**GCD1 (Translation initiation factor eIF2B subunit gamma) in Saccharomyces cerevisiae**

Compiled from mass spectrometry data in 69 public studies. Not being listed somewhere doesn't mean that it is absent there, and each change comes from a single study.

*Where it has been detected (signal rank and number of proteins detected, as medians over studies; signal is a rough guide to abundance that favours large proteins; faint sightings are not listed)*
* cultured cells [#1200 of 3300 (63 studies, middle half 1000 to 1600)]
* meiotic cells [#1600 of 2600 (1 study)]

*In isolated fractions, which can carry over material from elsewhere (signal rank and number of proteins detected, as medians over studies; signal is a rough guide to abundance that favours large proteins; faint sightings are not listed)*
* cultured cells, ribosomes [#240 of 1900 (1 study)]
* cultured cells, 78,000 g pellet [#560 of 2800 (1 study)]
* cultured cells, cytosol [#580 of 2600 (1 study)]
* cultured cells, chromatin [#780 of 4000 (1 study)]
* cultured cells, 24,000 g pellet [#980 of 3400 (1 study)]

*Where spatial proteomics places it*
* cytosol [yeast cells]

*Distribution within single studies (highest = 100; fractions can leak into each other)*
* fractions of cultured cells: whole 100, carbonate-washed membranes 58, crude membranes 57, ER membranes, Rtn1 immunoisolation 42
* fractions of cultured cells: cytosol 100, 78,000 g pellet 87, 1,000 g pellet 55, 24,000 g pellet 49, down to 6,000 g pellet 33

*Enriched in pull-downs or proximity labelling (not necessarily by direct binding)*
* Taf2-Flag pull-down vs untagged strain — anti-FLAG pull-downs from Saccharomyces cerevisiae cells — 3.4× (n=3)
* Mcm4-GFP pull-down vs untagged control, both with MMS — GFP-trap pull-downs from Saccharomyces cerevisiae W303 cells — 3.9× (n=3)

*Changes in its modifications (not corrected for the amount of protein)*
* S294 phosphorylation (P09032): nitrogen starvation vs exponential growth, wild type — Saccharomyces cerevisiae wild-type cells grown in synthetic dextrose complete medium — 4.2× lower (n=6)
* S296 phosphorylation (P09032): rim15 deletion vs wild type, both treated with rapamycin for 1 h — Saccharomyces cerevisiae cells grown in synthetic dextrose complete medium — 3.1× lower (n=3)
* S296 phosphorylation (P09032): rapamycin for 1 h vs untreated, in npr1 deletion cells — Saccharomyces cerevisiae cells grown in synthetic dextrose complete medium — 1.7× lower (n=3)
* S296 phosphorylation (P09032): nitrogen starvation vs exponential growth, wild type — Saccharomyces cerevisiae wild-type cells grown in synthetic dextrose complete medium — 5.4× lower (n=6)
* S296 phosphorylation (P09032): starvation vs exponential growth — Saccharomyces cerevisiae BY4741 cells — quantified only in Exponential (n=2)
* S300 phosphorylation (P09032): rapamycin for 1 h vs untreated, in npr1 deletion cells — Saccharomyces cerevisiae cells grown in synthetic dextrose complete medium — 1.7× lower (n=3)